Title: Rattus norvegicus Rap guanine nucleotide exchange factor 2 (Rapgef2)

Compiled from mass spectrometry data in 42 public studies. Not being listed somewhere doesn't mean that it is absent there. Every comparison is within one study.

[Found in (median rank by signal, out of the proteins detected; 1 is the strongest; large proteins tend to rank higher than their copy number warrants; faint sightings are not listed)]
lateral septum; no. 540 of 3800 (1 study)
nucleus accumbens; no. 740 of 5900 (2 studies, 650 to 820)
medial prefrontal cortex; no. 700 of 4500 (1 study)
frontal cortex; no. 860 of 5800 (2 studies, 300 to 1400)
hippocampus; no. 820 of 4200 (10 studies, middle half 640 to 1100)
neocortex; no. 830 of 3300 (1 study)
medial amygdala; no. 1200 of 4500 (1 study)
brain; no. 1500 of 3300 (6 studies, 570 to 1800)
cortical neurons; no. 1900 of 4700 (1 study)
spinal cord; no. 2200 of 6200 (3 studies, 690 to 3600)
visual cortex; no. 1300 of 1900 (1 study)
heart; no. 2600 of 6500 (2 studies, 1900 to 3300)
INS-1E cells; no. 3400 of 10000 (1 study)
cerebral cortex; no. 2300 of 3900 (1 study)
neurointermediate lobe of pituitary; no. 3500 of 7400 (2 studies, 3300 to 3600)
cerebellum molecular layer; no. 3100 of 5100 (1 study)
cerebellar white matter; no. 3300 of 4900 (1 study)
bone marrow mesenchymal stromal cells; no. 4400 of 7300 (1 study)

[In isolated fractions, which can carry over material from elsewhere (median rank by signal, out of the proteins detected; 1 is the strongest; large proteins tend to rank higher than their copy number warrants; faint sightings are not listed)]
frontal cortex, synaptosomes; no. 330 of 6700 (1 study)
cultured neurons, membranes; no. 360 of 2300 (1 study)
hippocampus, synaptoneurosomes; no. 590 of 3800 (1 study)
prefrontal cortex, synaptosomes; no. 430 of 1800 (1 study)
INS-1E cells, cytoplasm; no. 1600 of 6800 (1 study)

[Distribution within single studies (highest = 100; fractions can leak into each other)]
fractions of INS-1E cells: cytoplasm 100, whole 32, nucleus 9, membranes 8

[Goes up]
neonatal rat ventricular myocytes in culture | Tbx18 transduction vs GFP transduction | 1.4-fold (n=5)

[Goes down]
rat INS-1E insulinoma cells | thapsigargin 200 nM (16 h) vs untreated | 1.5-fold (n=2)
rat INS-1E insulinoma cells | thapsigargin 200 nM (24 h) vs untreated | 1.5-fold (n=2)
lungs of neonatal rats | bronchopulmonary dysplasia model with vehicle vs sham | quantified only in Sham (n=6)

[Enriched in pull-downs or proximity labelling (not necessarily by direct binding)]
GST-14-3-3 epsilon pull-downs from cortical neuron lysate of embryonic rats | wild-type 14-3-3 pull-down vs K49E mutant 14-3-3 pull-down, both with vehicle | 18-fold (n=3)

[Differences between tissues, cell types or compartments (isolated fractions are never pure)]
Rattus norvegicus INS-1E cells | cytoplasm vs total lysate | 2.4-fold higher (n=3)
Rattus norvegicus INS-1E cells | membrane fraction vs total lysate | 4.9-fold lower (n=3)
Rattus norvegicus INS-1E cells | nucleus vs total lysate | 3.6-fold lower (n=3)

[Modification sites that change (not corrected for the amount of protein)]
S1119 phosphorylation (F1M386): differentiated rat L6 myotubes | hyperosmotic stress vs untreated | 2.5-fold lower (n=3)
S1158 phosphorylation (F1M386): differentiated rat L6 myotubes | hyperosmotic stress vs untreated | 4.2-fold higher (n=3)
S933 phosphorylation (F1M386): differentiated rat L6 myotubes | TPA vs untreated | 4.7-fold higher (n=3)
S933 phosphorylation (F1M386): differentiated rat L6 myotubes | hyperosmotic stress vs untreated | 5.5-fold higher (n=3)